# Sporulation-specific protein 12 (SPO12) in Saccharomyces cerevisiae [P17123]

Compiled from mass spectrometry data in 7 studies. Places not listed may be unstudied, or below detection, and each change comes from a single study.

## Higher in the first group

  Zeocin vs untreated, in wild-type cells, in chromatin fraction of alpha-factor G1-arrested Saccharomyces cerevisiae cells: 1.3× (n=3)
  nocodazole mitotic arrest (90 min) vs early S-phase (30 min) after release from G1, in W303 Saccharomyces cerevisiae cells synchronized in G1 with alpha factor and released: 3.1× (n=3)

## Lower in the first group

  tunicamycin (4 h) vs untreated, in rpn4 deletion cells, in wild-type Saccharomyces cerevisiae cells grown in SCD medium: quantified only in rpn4 untreated (n=4)
  ups1Δ vs wild type, in Saccharomyces cerevisiae cells grown in synthetic complete glucose medium: 4.8× (n=4)

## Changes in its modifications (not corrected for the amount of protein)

  S118 phosphorylation (P17123): rim15 deletion vs wild type, both treated with rapamycin for 1 h, in Saccharomyces cerevisiae cells grown in synthetic dextrose complete medium: 2.9× lower (n=3)
  S118 phosphorylation (P17123): nocodazole mitotic arrest (90 min) vs early S-phase (30 min) after release from G1, in W303 Saccharomyces cerevisiae cells synchronized in G1 with alpha factor and released: 1.8× higher (n=3)
  S118 phosphorylation (P17123): nitrogen starvation vs exponential growth, wild type, in Saccharomyces cerevisiae wild-type cells grown in synthetic dextrose complete medium: 2.7× lower (n=6)
  S125 phosphorylation (P17123): nitrogen starvation vs exponential growth, wild type, in Saccharomyces cerevisiae wild-type cells grown in synthetic dextrose complete medium: 2.4× lower (n=6)
  S125 phosphorylation (P17123): starvation vs exponential growth, in Saccharomyces cerevisiae BY4741 cells: quantified only in Exponential (n=2)
  S78 phosphorylation (P17123): nitrogen starvation vs exponential growth, wild type, in Saccharomyces cerevisiae wild-type cells grown in synthetic dextrose complete medium: 2.1× lower (n=6)
  T120 phosphorylation (P17123): nitrogen starvation vs exponential growth, wild type, in Saccharomyces cerevisiae wild-type cells grown in synthetic dextrose complete medium: 3.7× lower (n=6)